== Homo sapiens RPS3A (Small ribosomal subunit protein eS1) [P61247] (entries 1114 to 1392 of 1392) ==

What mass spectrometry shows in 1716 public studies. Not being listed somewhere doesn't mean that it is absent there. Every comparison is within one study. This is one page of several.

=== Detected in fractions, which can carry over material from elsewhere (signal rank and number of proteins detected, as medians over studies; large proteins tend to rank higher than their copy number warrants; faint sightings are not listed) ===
• virions (Human betaherpesvirus 5 with Homo sapiens)  no. 280 of 2300 (2 studies, 160 to 390)
• trophectoderm stem cells, extracellular vesicles  no. 290 of 2300 (1 study)
• PANC-1 cells, extracellular vesicles  no. 310 of 2500 (1 study)
• primary NK cells, extracellular vesicles  no. 260 of 1700 (1 study)
• circulating angiogenic cells, culture medium  no. 210 of 1100 (1 study)
• fibroblasts, cytosol  no. 500 of 6100 (1 study)
• MDS-L cells, nucleus  no. 320 of 2400 (1 study)
• T47D cells, mitochondria  no. 300 of 2100 (1 study)
• natural killer cells, extracellular vesicles  no. 170 of 700 (1 study)
• HD-MB03 cells, nucleus  no. 300 of 2200 (1 study)
• IMR-5 cells, plasma membrane  no. 440 of 4500 (1 study)
• MIA PaCa-2 cells, cell surface  no. 240 of 1300 (1 study)
• HCC4018 cells, culture medium  no. 260 of 1500 (1 study)
• OE21 cells, culture medium  no. 230 of 1200 (1 study)
• MDA-MB-231 cells, sheddome supernatant  no. 300 of 2100 (1 study)
• MDA-MB-231 cells, mitochondria  no. 310 of 2100 (1 study)
• liver, RIPA-soluble fraction  no. 330 of 2200 (1 study)
• Caco-2 cells, extracellular vesicles  no. 290 of 1700 (1 study)
• induced pluripotent stem cells, culture medium  no. 280 of 1600 (1 study)
• fibroblasts, cytosol (Homo sapiens with Murine respirovirus)  no. 540 of 5900 (1 study)
• HCT116 cells, mitochondria  no. 370 of 2700 (1 study)
• A549 cells, late endosomes (Homo sapiens with Influenza A virus)  no. 610 of 7200 (1 study)
• neuroblastoma tumoroids, culture medium  no. 250 of 1200 (1 study)
• REH cells, nucleus  no. 270 of 1400 (1 study)
• MCF-12F cells, mitochondria  no. 330 of 2100 (1 study)
• bronchial epithelial cells, mucus  no. 460 of 4000 (1 study)
• PC-3 cells, membranes  no. 500 of 4600 (1 study)
• HEK293 cells, nucleus  no. 260 of 1200 (1 study)
• SUIT-2 cells, culture medium  no. 320 of 1900 (1 study)
• THP-1 macrophages, culture medium  no. 260 of 1200 (3 studies, 130 to 350)
• NLF cells, plasma membrane  no. 510 of 4300 (1 study)
• Caco-2 cells, culture medium  no. 360 of 2100 (2 studies, 240 to 470)
• PC-3 cells, extracellular vesicles  no. 470 of 3600 (1 study)
• skin, cellular extract  no. 310 of 1500 (1 study)
• HEK293 cells, mitochondria  no. 450 of 3100 (6 studies, 200 to 790)
• Huh7 cells, culture medium  no. 300 of 1400 (1 study)
• regulatory T cells, extracellular vesicles  no. 240 of 840 (1 study)
• Huh7 cells, nucleus  no. 540 of 4200 (1 study)
• naive pluripotent stem cells, chromatin  no. 630 of 5600 (1 study)
• spinal cord, synaptoneurosomes  no. 630 of 5500 (1 study)
• SHEP21N cells, membranes  no. 480 of 3200 (1 study)
• monocyte-derived macrophages, culture medium  no. 260 of 930 (1 study)
• SK-N-AS cells, plasma membrane  no. 580 of 4400 (1 study)
• glomerulus, extracellular matrix-enriched fraction  no. 280 of 1100 (1 study)
• fibroblasts, mitochondria-enriched membranes  no. 490 of 3100 (1 study)
• IMR-90 cells, lysosomes  no. 320 of 1300 (1 study)
• MIA PaCa-2 cells, culture medium  no. 450 of 2600 (2 studies, 400 to 510)
• liver, RIPA-insoluble fraction  no. 350 of 1600 (1 study)
• K562 cells, mitochondria soluble fraction  no. 420 of 2200 (1 study)
• MCF7 cells, nucleus  no. 280 of 980 (1 study)
• K562 cells, mitochondria  no. 510 of 3100 (1 study)
• cardiac progenitor cells, extracellular vesicles  no. 290 of 1100 (1 study)
• K562 cells, lysosomal insoluble fraction  no. 540 of 3600 (1 study)
• lung, soluble fraction  no. 440 of 2300 (1 study)
• K562 cells, mitochondria insoluble fraction  no. 480 of 2700 (1 study)
• nasal epithelial cells, mucus  no. 590 of 4000 (1 study)
• MDA-MB-231 cells, culture medium  no. 500 of 2800 (2 studies, 440 to 570)
• substantia nigra pars compacta, neuromelanin granules  no. 320 of 1200 (1 study)
• Kelly cells, plasma membrane  no. 550 of 3400 (1 study)
• stomach, ultrafiltrate below 10 kDa  no. 390 of 1700 (1 study)
• fetal cortex cerebroids, insoluble extracellular matrix fraction  no. 480 of 2500 (1 study)
• Caco-2 cells, membranes  no. 490 of 2600 (1 study)
• NBL-S cells, plasma membrane  no. 680 of 4800 (1 study)
• HEK293T cells, mitochondria  no. 520 of 2800 (2 studies, 490 to 560)
• coronary artery endothelial cells, nucleus  no. 340 of 1200 (1 study)
• SK-OV-3 cells, extracellular vesicles  no. 340 of 1200 (1 study)
• pancreatic ductal adenocarcinoma cells, secretome  no. 550 of 3100 (1 study)
• pancreatic cancer cell lines, cell surface  no. 610 of 3600 (1 study)
• PANC-1 cells, cell surface  no. 390 of 1400 (1 study)
• retina, extracellular vesicles  no. 360 of 1300 (1 study)
• HEK293T cells, culture medium  no. 400 of 1600 (1 study)
• DOK cells, migrasomes  no. 490 of 2300 (1 study)
• Ewing sarcoma xenograft tumors, plasma membrane (Homo sapiens with Mus musculus)  no. 450 of 1800 (1 study)
• pancreatic cancer cell lines, nucleus  no. 560 of 2800 (1 study)
• ASC52telo cells, extracellular vesicles  no. 650 of 3700 (1 study)
• 3D bone model, culture medium  no. 510 of 2300 (1 study)
• MIHA cells, extracellular vesicles  no. 450 of 1800 (1 study)
• adipocytes, mitochondria  no. 480 of 2000 (1 study)
• MHCCLM3 cells, extracellular vesicles  no. 410 of 1500 (1 study)
• angular gyrus, Sarkosyl-soluble fraction  no. 680 of 4000 (1 study)
• U2OS cells, mitochondrial membranes  no. 650 of 3600 (1 study)
• PANC-1 cells, culture medium  no. 590 of 2800 (1 study)
• HCT116 cells, culture medium  no. 540 of 2400 (1 study)
• IMR-90 cells, soluble fraction  no. 940 of 7100 (1 study)
• MDA-MB-468 cells, culture medium  no. 560 of 2400 (1 study)
• retina, lysis buffer extract  no. 760 of 4400 (1 study)
• RPE1 cells, chromatin  no. 780 of 4600 (1 study)
• iPSC-derived motor neurons, synaptosomes  no. 680 of 3300 (1 study)
• ascites, extracellular vesicles  no. 570 of 2400 (2 studies, 460 to 680)
• retinal pigment epithelium, mitochondria-enriched fraction  no. 760 of 4100 (1 study)
• HNSCC cell lines, culture medium  no. 660 of 3000 (1 study)
• SW480 cells, culture medium  no. 740 of 3700 (2 studies, 570 to 900)
• A549 cells, culture medium  no. 660 of 2900 (2 studies, 360 to 950)
• ARPE-19 cells, late endosomes  no. 610 of 2400 (1 study)
• HPDE cells, culture medium  no. 570 of 2000 (1 study)
• plasma cells, cell surface  no. 760 of 3500 (1 study)
• neuroblastoma xenograft, plasma membrane  no. 860 of 4300 (1 study)
• LNCaP cells, extracellular vesicles  no. 820 of 3800 (1 study)
• COLO 205 cells, culture medium  no. 630 of 2200 (1 study)
• HEK293T cells, lysosomes  no. 720 of 2600 (1 study)
• fibroblasts, mitochondria  no. 680 of 2300 (1 study)
• ARPE-19 cells, early endosomes  no. 730 of 2600 (1 study)
• cerebral cortex, synaptoneurosomes  no. 1200 of 5400 (1 study)
• angular gyrus, sarkosyl-insoluble fraction  no. 1500 of 7500 (1 study)
• LS1034 cells, culture medium  no. 1500 of 5700 (1 study)
• retina, RIPA buffer extract  no. 1300 of 4600 (1 study)

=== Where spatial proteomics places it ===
• ribosome  Flp-In 293 cells, U2OS cells, SGBS adipocytes, THP-1 cells, iNeurons, CFBE41o- cells

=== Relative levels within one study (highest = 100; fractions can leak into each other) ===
• induced pluripotent stem cells 100, neural progenitor cells 54, cortical neurons 37
• SD-1 cells 100, OCI-AML2 cells 81, OCI-AML5 cells 81, PLB-985 cells 76, down to ME-1 cells 46
• SU.86.86 cells 100, KYSE-270 cells 85, TT cells 68, COR-L24 cells 44
• fractions of trophectoderm stem cells: nanovesicles 100, whole 70, extracellular vesicles 47
• MIA PaCa-2 cells 100, Panc 10.05 cells 92, SW1990 cells 66, PANC-1 cells 59, down to HPAC cells 52
• pancreatic stellate cells 100, PANC-1 and stellate cell co-culture 28, PANC-1 cells 24
• pancreatic stellate cells 100, PANC-1 cells 41, PANC-1 and stellate cell co-culture 40
• bone marrow reticulocytes 100, reticulocytes 16
• fractions of HEK293T cells: microsomes 100, REEP5-positive ER membrane vesicles 62, whole 19
• fractions of HEK293T cells: microsomes 100, whole 15, SEC61b-positive ER membrane vesicles 7
• fractions of MDA-MB-231 cells: small extracellular vesicles 100, blebbisomes 79, large extracellular vesicles 56, motile vesicles 42

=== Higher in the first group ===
• human 22Rv1 prostate cancer cells; PeS-9 (4 µM, 48 h) vs DMSO vehicle: 1.6× (n=3)
• primary B cells isolated from human peripheral blood and cultured; EBV infection (2 days) vs uninfected: 1.4× (n=3)
• primary B cells isolated from human peripheral blood and cultured; EBV infection (4 days) vs uninfected: 1.5× (n=3)
• primary B cells isolated from human peripheral blood and cultured; EBV infection (7 days) vs uninfected: 1.4× (n=3)
• large extracellular vesicles isolated from blood plasma of healthy adults; 7 days storage vs immediate processing, citrate tube: quantified only in Citrate 7 d (n=3)
• human bone marrow reticulocytes vs human circulating reticulocytes isolated from peripheral blood; bone marrow (immature) reticulocytes vs circulating reticulocytes: 5.7× (n=4)
• surgically resected breast tissue from patients with triple-negative breast cancer; triple-negative breast tumor vs matched adjacent non-tumor tissue: 2.7× (n=9)
• primary chronic lymphocytic leukemia B cells from peripheral blood of patients, cultured ex vivo; 48 h after BCR stimulation vs before stimulation: 2.1× (n=6)
• primary chronic lymphocytic leukemia B cells from peripheral blood of patients, cultured ex vivo; 96 h after BCR stimulation vs before stimulation: 3.1× (n=6)
• immature hepatocytes (day 16 of differentiation) derived from human embryonic stem cells; HNF4A DNA-binding domain deletion vs wild type, at day 16: 1.5× (n=4)
• human Huh7 hepatoma cells; MERS-CoV infection (24 h) vs mock: 1.5× (n=3)
• infrarenal abdominal aorta tissue from human adults; aneurysm tissue without thrombus vs control aorta: 1.9× (n=5)
• small extracellular vesicles from the supernatant of human iPSC-derived astrocytes; JC polyomavirus infection (day 14) vs mock infection: 1.9× (n=4)
• small extracellular vesicles from the supernatant of human iPSC-derived astrocytes; JC polyomavirus infection (day 21) vs mock infection: 2.1× (n=4)
• small extracellular vesicles from the supernatant of human iPSC-derived astrocytes; JC polyomavirus infection (day 28) vs mock infection: 1.7× (n=4)
• NP-40-soluble proteins of human K562 cells; heat shock (2 h recovery) vs mock shock: 1.4× (n=3)
• formalin-fixed paraffin-embedded kidney transplant biopsies from patients; polyomavirus BK nephropathy vs stable graft function control: 3.3× (n=5, technical repeats)
• fresh-frozen tumour tissue from patients with liver or bile duct cancers; hepatocellular carcinoma vs intrahepatic cholangiocarcinoma on normal liver: 1.9× (n=6)
• RIPA-insoluble protein fraction of human liver tissue; severe alcohol-related hepatitis vs healthy liver: 2.7× (n=11)
• RIPA-insoluble protein fraction of human liver tissue; severe alcohol-related hepatitis vs alcohol-related cirrhosis: 2× (n=11)
• surgically resected lung tissue from lung adenocarcinoma patients; lung adenocarcinoma vs matched adjacent normal lung: 1.9× (n=22)
• WHO grade I meningioma tumour tissue from patients; formalin-fixed paraffin-embedded vs fresh frozen preservation: 1.8× (n=8)
• single human PC3 prostate cancer cells; cisplatin-induced drug-resistant cells vs parental: 2.2× (n=72)

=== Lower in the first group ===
• human A1847 ovarian cancer cells; dBET6-resistant vs parental: 2× (n=4)
• human A549 lung carcinoma cells (lysate); actinomycin D + nutlin-3a vs untreated: 1.6× (n=3)
• extracellular vesicles isolated from human amniotic fluid; term vs second trimester gestation: 1.9× (n=6)
• brain organoids derived from human induced pluripotent stem cells; prototypic OROV BeAn infection vs mock: 1.6× (n=3)
• chronically stimulated human primary CD8+ T cells expanded in culture; TWS119 (7 µmol/L) vs DMSO: 4.2× (n=3)
• human cerebral organoids derived from stem cells; day 25 vs day 0 of differentiation: 1.4× (n=4)
• human cerebral organoids derived from stem cells; day 43 vs day 0 of differentiation: 1.6× (n=4)
• human cerebral organoids derived from stem cells; day 70 vs day 0 of differentiation: 1.8× (n=4)
• 10-week cortical organoids differentiated from human induced pluripotent stem cells vs human induced pluripotent stem cells (UCLiOO017-A-1 line); cortical organoids (IDMA medium) vs undifferentiated iPSCs: 2.6× (n=3)
• 10-week cortical organoids differentiated from human induced pluripotent stem cells vs human induced pluripotent stem cells (UCLiOO017-A-1 line); cortical organoids (BrainPhys medium) vs undifferentiated iPSCs: 2.8× (n=3)
• cultured human cells; FBL knockdown vs scrambled control, 96 h: 1.5× (n=3)
• cultured human cells; STM METTL3 inhibitor vs DMSO: 1.3× (n=4)
• human neural stem cells differentiated in culture for 14 days vs human neural stem cells in culture; 14 days of differentiation (PBS) vs undifferentiated: 1.7× (n=3)
• human neocortex-derived neuroepithelial stem cell cultures; 30 days of differentiation vs undifferentiated stem cells: 1.8× (n=3)
• human neocortex-derived neuroepithelial stem cell cultures; 60 days of differentiation vs undifferentiated stem cells: 1.6× (n=3)
• human neocortex-derived neuroepithelial stem cell cultures; 90 days of differentiation vs undifferentiated stem cells: 1.9× (n=3)
• human neocortex-derived neuroepithelial stem cell cultures; 120 days of differentiation vs undifferentiated stem cells: 1.9× (n=2)
• embryoid bodies differentiated from human H9 embryonic stem cells vs human H9 embryonic stem cells; embryoid body differentiation vs undifferentiated stem cells: 1.3× (n=3)
• embryoid bodies differentiated from human HS980 embryonic stem cells vs human HS980 embryonic stem cells; embryoid body differentiation vs undifferentiated stem cells: 1.4× (n=3)
• microdissected parenchymal regions of pancreas from pancreatic ductal adenocarcinoma patients; neoplastic parenchyma vs histologically healthy acinar parenchyma: 2.2× (n=9)
• nuclear fraction of primary human foreskin fibroblasts; HSV-1 RF (3 h) vs mock: 1.5× (n=3)
• culture medium of human HaCaT keratinocytes; IL-1β vs vehicle control: 1.8× (n=5)
• crude chromatin fraction of human HEK293 cells; heat shock vs control: 1.7× (n=3)
• human induced pluripotent stem cells undergoing hepatogenic differentiation; day 12 of hepatogenic differentiation vs day 0 undifferentiated: 1.9× (n=4)
• human induced pluripotent stem cells undergoing hepatogenic differentiation; day 12 of HC3X differentiation vs day 0 undifferentiated: 2× (n=4)
• human induced pluripotent stem cells undergoing hepatogenic differentiation; day 20 of HC3X differentiation vs day 0 undifferentiated: 2.2× (n=4)
• laser-microdissected hippocampal neurons (CA1 and subiculum) from post-mortem human brain; tangle-bearing neurons from Alzheimer's disease vs control neurons: 2.3× (n=11)
• human HMC3 microglial cells; Torin2 (24 h) vs DMSO: 1.8× (n=3)
• polysomes isolated from human Huh7 cells; poliovirus (3 h) vs mock: 2.6× (n=3)
• polysomes isolated from human Huh7 cells; poliovirus (4 h) vs mock: 2.1× (n=3)
• human imBMEP-A immortalized bone marrow erythroid progenitor cells; day 7 vs day 0 of differentiation: 2.1× (n=8)
• induced hepatocytes differentiated from human iPSCs in culture vs human induced pluripotent stem cells; induced hepatocytes vs iPSCs, both control: 1.8× (n=5)
• human hiPSC-derived Ngn2-induced neurons vs human hiPSCs; Ngn2-induced neurons (18 days) vs hiPSCs: 1.9× (n=2)
• human iPSC-derived NGN2-induced glutamatergic neurons; differentiation time point 10 vs time point 1: 1.8× (n=2)
• H9 human embryonic stem cells differentiating into induced neurons by NGN2 induction; day 6 vs day 0 of neuronal differentiation: 1.4× (n=2)
• human iPSC-derived NGN2-induced glial-free excitatory neurons (igNeurons) differentiated from iPSCs; 9 days of differentiation vs undifferentiated iPSCs: 3× (n=3)
• human iPSC-derived NGN2-induced glial-free excitatory neurons (igNeurons) differentiated from iPSCs; day 40 neurons vs undifferentiated iPSCs: 4.3× (n=3)
• human iPSC-derived cells carrying doxycycline-inducible NGN2, cultured feeder-free; day 7 of neuronal induction vs undifferentiated iPSCs: 1.7× (n=3)
• human iPSC-derived cells carrying doxycycline-inducible NGN2, cultured feeder-free; day 14 of neuronal induction vs undifferentiated iPSCs: 1.7× (n=3)
• human iPSC-derived cardiomyocytes; day 60 vs day 5 of maturation, wild type: 1.7× (n=3)
• human iPSC-derived cardiomyocytes; day 60 vs day 5 of maturation, cTnC D65A mutant: 2× (n=3)
• human induced pluripotent stem cells differentiated into keratinocytes in culture; day 17 of differentiation vs day 0: 1.7× (n=5)
• human KOLF2.1J iPSCs differentiated into neurons in culture; day 3 of neuronal differentiation vs undifferentiated iPSCs: 1.5× (n=5)
• human KOLF2.1J iPSCs differentiated into neurons in culture; day 7 of neuronal differentiation vs undifferentiated iPSCs: 2× (n=5)
• human KOLF2.1J iPSCs differentiated into neurons in culture; day 10 of neuronal differentiation vs undifferentiated iPSCs: 2.6× (n=5)
• human KOLF2.1J iPSCs differentiated into neurons in culture; day 14 of neuronal differentiation vs undifferentiated iPSCs: 2.9× (n=5); this study has 2 more such comparisons
• human NGN3-inducible iPSC-derived neurons (NGN3m line) differentiated in culture; day 5 vs day 0 of doxycycline-induced NGN3 differentiation: 1.6× (n=3)
• human NGN3-inducible iPSC-derived neurons (NGN3m line) differentiated in culture; day 5 vs day 3 of doxycycline-induced NGN3 differentiation: 1.6× (n=3)
• human Ff-I01 iPSCs differentiated into hepatocyte-like cells in 2D culture; day 7 of differentiation vs day 0 iPSCs: 2.1× (n=3)
• human Ff-I01 iPSCs differentiated into hepatocyte-like cells in 2D culture; day 9 of differentiation vs day 0 iPSCs: 1.4× (n=3)
• human Ff-I01 iPSCs differentiated into hepatocyte-like cells in 2D culture; day 11 of differentiation vs day 0 iPSCs: 1.3× (n=3)
• human Ff-I01 iPSCs differentiated into hepatocyte-like cells in 2D culture; day 13 of differentiation vs day 0 iPSCs: 1.7× (n=3)
• human Ff-I01 iPSCs differentiated into hepatocyte-like cells in 2D culture; day 17 of differentiation vs day 0 iPSCs: 2× (n=2)
• immortalized human KM155C25 skeletal muscle satellite cells; differentiation day 1 (24 h) vs proliferating myoblasts (day -1): 1.4× (n=3)
• immortalized human KM155C25 skeletal muscle satellite cells; differentiation day 2 (48 h) vs proliferating myoblasts (day -1): 1.3× (n=3)
• immortalized human KM155C25 skeletal muscle satellite cells; differentiation day 3 (72 h) vs proliferating myoblasts (day -1): 1.6× (n=3)
• immortalized human KM155C25 skeletal muscle satellite cells; differentiation day 4 (96 h) vs proliferating myoblasts (day -1): 1.7× (n=3)
• human LUHMES cells differentiated towards neurons in culture; day 15 of differentiation vs day 0, wild type: 2.5× (n=3)
• MM134 human lobular carcinoma cell xenograft tumours grown intraductally in mouse mammary glands; ovariectomy with vehicle vs intact mice with vehicle: 2.1× (n=5)
• human MDA-MB-231 breast cancer cells; palbociclib (7 days) vs DMSO, in serum-containing medium: 1.7× (n=2)
• human MDA-MB-231 breast cancer cells; palbociclib (7 days) vs DMSO, serum-free medium for the last 24 h: 1.4× (n=3)
• albumin-depleted conditioned medium from human MHCC97L hepatocellular carcinoma cells; SORT1 overexpression vs empty vector: 1.9× (n=3)
• extracellular vesicles secreted by human MOLM-14 acute myeloid leukemia cells; 100 nM crenolanib vs DMSO control: 2× (n=3)
• extracellular vesicles secreted by human MOLM-14 acute myeloid leukemia cells; 10 nM crenolanib plus 50 nM HPI-1 vs DMSO control: 2× (n=3)
• human iPSC-derived patterned motor neurons; differentiation time point 10 vs time point 1: 1.9× (n=2)
• neural progenitor cells differentiated from human induced pluripotent stem cells vs human induced pluripotent stem cells; neural progenitor cells vs pluripotent stem cells: 1.8× (n=6)
• 3D neural stem cell spheroids derived from human SBAD2 iPSCs by neural induction vs human SBAD2 induced pluripotent stem cells; day 21 neural stem cells vs day 0 iPSCs: 2.2× (n=5)
• formalin-fixed paraffin-embedded pancreas tissue from people; acinar cell carcinoma vs normal: 1.6× (n=9)
• formalin-fixed paraffin-embedded pancreas tissue from people; pancreatoblastoma vs normal: 1.9× (n=9)
• formalin-fixed paraffin-embedded pancreas tissue from people; pancreatic ductal adenocarcinoma vs normal: 3.1× (n=9)
• human PaTu-8902 pancreatic cancer cells; 5 uM brequinar (24 h) vs DMSO: 1.3× (n=3)
• human PaTu-8902 pancreatic cancer cells; 500 nM brequinar (7 days) vs DMSO: 1.5× (n=3)
• human PaTu-8902 pancreatic cancer cells; 5 uM brequinar (7 days) vs DMSO: 2.3× (n=3)
• human PaTu-8988T pancreatic cancer cells; 5 uM brequinar (24 h) vs DMSO: 1.5× (n=3)
• prostate tissue from men after radical prostatectomy; prostate cancer (all five grades pooled) vs benign prostatic hyperplasia: 2.1× (n=5)
• human ReNcell neural stem cells differentiated into neurons; day 8 vs day 0 of neuronal induction, 2D culture: 1.5× (n=2)
• human ReNcell neural stem cells differentiated into neurons; day 18 vs day 0 of neuronal induction, 2D culture: 1.4× (n=2)
• human SH-SY5Y neuroblastoma cells; differentiated vs undifferentiated, wild type: 1.6× (n=3)
• human SH-SY5Y neuroblastoma cells; retinoic acid in 10% FBS for 6 days vs undifferentiated: 2× (n=3)
• human SH-SY5Y neuroblastoma cells; retinoic acid then retinoic acid plus TPA in 10% FBS for 6 days vs undifferentiated: 2× (n=3)
• human SH-SY5Y neuroblastoma cells; retinoic acid in 3% FBS for 6 days vs undifferentiated: 1.8× (n=3)
• human SH-SY5Y neuroblastoma cells; retinoic acid then retinoic acid plus TPA in 3% FBS for 6 days vs undifferentiated: 1.6× (n=3)
• full-thickness skin biopsies from leg wounds of healthy older adults; 2 days after wounding vs 1 day after wounding: 1.3× (n=14)
• sonicate fluid from arthroplasty components removed at revision surgery from people; periprosthetic joint infection vs non-infectious arthroplasty failure: 1.7× (n=24)
• human SW620 colorectal cancer cells; oxaliplatin vs untreated, both with scramble siRNA: 4× (n=3)
• human SW620 colorectal cancer cells; oxaliplatin vs untreated, both with OGT knockdown: 3.6× (n=3)
• human WI-38 fibroblast cells; aging vs control: 1.5×

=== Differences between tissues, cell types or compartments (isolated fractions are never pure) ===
• guanidine-HCl extracts of thoracic aortic aneurysm tissue from patients; anion exchange early peak vs protein extract: 3.6× lower (n=3)
• Homo sapiens cardiac progenitor cells extracellular vesicles; P1 subpopulation vs unfractionated bulk sEVs: 2.3× lower (n=4)
• Homo sapiens cardiac progenitor cells extracellular vesicles; P3 subpopulation vs unfractionated bulk sEVs: 1.9× lower (n=4)
• Homo sapiens CD4+ T cells; nucleus vs cytosol, resting cells: 2.3× lower (n=3)
• Homo sapiens CD4+ T cells; membrane/organelle fraction vs cytosol, resting cells: 2.4× lower (n=3)
• Homo sapiens cultured cells; nucleus vs cytoplasm in mock-infected cells: 2.7× higher (n=4)
• conditioned medium of human DiFi colorectal cancer cells; exomeres vs extracellular vesicle pellet, 2D culture: 2.8× lower (n=3)
• conditioned medium of human DiFi colorectal cancer cells; supermeres vs extracellular vesicle pellet, 2D culture: 12× lower (n=3)
• conditioned medium of human DiFi colorectal cancer cells; exomeres vs extracellular vesicle pellet, 3D culture: 2.7× lower (n=3)
• conditioned medium of human DiFi colorectal cancer cells; supermeres vs extracellular vesicle pellet, 3D culture: quantified only in EV pellet 3D (n=3)
• conditioned medium of human DiFi colorectal cancer cells grown in a 3D hollow-fiber bioreactor; non-vesicular fraction vs small EVs: quantified only in Non-vesicular (n=4)
• laser-capture microdissected formalin-fixed lung tissue from humans; fibroblastic foci vs IPF alveoli: 1.7× higher (n=12)
• Homo sapiens HEK293F cells; nuclear fraction vs cytoplasmic fraction: 2.1× lower (n=4)
• human HEK293T cells expressing cleavable epitope-tagged REEP5; microsomes vs cell lysate: 5× higher (n=3)
• human HEK293T cells expressing cleavable epitope-tagged SEC61b; microsomes vs cell lysate: 6.4× higher (n=3)
• Homo sapiens; low-density vs normal-density neutrophils, both from G-CSF-treated donors: 2× higher (n=6)
• Homo sapiens; low-density vs normal-density neutrophils, both after surgery: 3.7× higher (n=4)
• extracellular vesicles from human MDA-MB-231 breast cancer cells; MoVes vs small EVs: 2.2× lower (n=3)
• serum-free conditioned medium of human MRC5 lung fibroblasts; extracellular vesicle fraction vs soluble factor fraction: 4.2× higher (n=5)
• human neural stem cells; nucleus vs whole cell input: 1.9× lower (n=4)
• human neural stem cells; nucleus vs cytosol: 2× lower (n=4)
• Homo sapiens; islets vs exocrine tissue, non-pregnant: 2.3× lower (n=6)
• Homo sapiens; skull vs pelvis: 1.8× lower (n=15)
• formalin-fixed paraffin-embedded mid-gestation human fetal brain tissue (14-16 gestational weeks); spinal cord vs cerebral cortex: 2.1× lower (n=6)
• human SW480 colorectal cancer cells; small extracellular vesicles vs cell lysate: 3.5× lower (n=3)
• human SW480 colorectal cancer cells; large extracellular vesicles vs cell lysate: 3× lower (n=3)
• human SW620 colorectal cancer cells; small extracellular vesicles vs cell lysate: 16× lower (n=3)
• human SW620 colorectal cancer cells; large extracellular vesicles vs cell lysate: 4.8× lower (n=3)
• Homo sapiens; whole adipose tissue vs stromal vascular fraction: 1.6× lower (n=7)

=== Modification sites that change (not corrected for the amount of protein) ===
• K240 ubiquitination (diGly remnant on lysine) (P61247): human SH-SY5Y cells; CCNF knockout vs wild type: 1.8× lower (n=4)
• K27 ubiquitination (diGly remnant on lysine) (P61247): human SH-SY5Y cells; CCNF knockout vs wild type: 2.5× lower (n=4)
• K94 ubiquitination (diGly remnant on lysine) (P61247): human SH-SY5Y cells; CCNF knockout vs wild type: 1.8× lower (n=4)
• S154 phosphorylation (P61247): human MCF7 breast cancer cells; tamoxifen-resistant (TAMR) vs parental, both serum-starved and unstimulated: 23× lower (n=3)
• S236 phosphorylation (P61247): human HepG2 cells; 10% serum (10 min) vs untreated: 150× lower (n=4)
• S236 phosphorylation (P61247): human PANC-1 pancreatic carcinoma cells; vvDD-IL2 vaccinia virus infection vs mock: 2.5× higher (n=4)
• S236 phosphorylation (P61247): differentiated human SGBS adipocytes at day 12; 2 µM rosiglitazone vs solvent control: quantified only in rosiglitazone (n=4)
• S236 phosphorylation (P61247): differentiated human SGBS adipocytes at day 12 vs human SGBS preadipocytes; differentiated adipocytes (solvent) vs preadipocytes: quantified only in preadipocytes (n=4)
• S237 phosphorylation (P61247): human PANC-1 pancreatic carcinoma cells; vvDD-IL2 vaccinia virus infection vs mock: 2.6× higher (n=4)
• S238 phosphorylation (P61247): human PANC-1 pancreatic carcinoma cells; vvDD-IL2 vaccinia virus infection vs mock: 2.8× higher (n=4)
• S263 phosphorylation (P61247): human 59M ovarian cancer cells; CT45 siRNA vs control siRNA, untreated: 1.5× lower (n=4)
• S263 phosphorylation (P61247): human foreskin fibroblast HFF-1 cells; monkeypox virus infection (24 h) vs mock: quantified only in MPXV 24 h (n=5)
• S263 phosphorylation (P61247): human OVCAR5 ovarian cancer cells; cisplatin for 24 h vs untreated, V5 control cells: 1.9× lower (n=4)
• S263 phosphorylation (P61247): human OVCAR5 ovarian cancer cells; cisplatin for 24 h vs untreated, V5-CT45 cells: 2.3× lower (n=4)
• S263 phosphorylation (P61247): human PANC-1 pancreatic carcinoma cells; vvDD-IL2 vaccinia virus infection vs mock: 1.6× higher (n=4)
• S263 phosphorylation (P61247): human SW837 colorectal cancer cells; MRTX1257 (24 h) vs DMSO: 1.5× lower (n=4)
• S263 phosphorylation (P61247): human SW837 colorectal cancer cells; MRTX1257 (72 h) vs DMSO: 2.2× lower (n=4)
• T242 phosphorylation (P61247): human PANC-1 pancreatic carcinoma cells; vvDD-IL2 vaccinia virus infection vs mock: 1.6× higher (n=4)
• Y256 phosphorylation (P61247): human BL-2 Burkitt lymphoma cells; 30 min anti-IgM stimulation vs unstimulated, both with DMSO solvent: 1.5× higher (n=2)
• Y256 phosphotyrosine (P61247): human TMD8 lymphoma cells expressing BTK; BTK L528W vs wild-type BTK, both DMSO-treated: 1.3× higher (n=2)
• Y256 phosphotyrosine (P61247): human TMD8 lymphoma cells expressing BTK; pirtobrutinib vs DMSO in wild-type BTK cells: 1.7× higher (n=2)
• Y256 phosphotyrosine (P61247): human TMD8 lymphoma cells expressing BTK; pirtobrutinib vs DMSO in BTK L528W cells: 1.6× higher (n=3)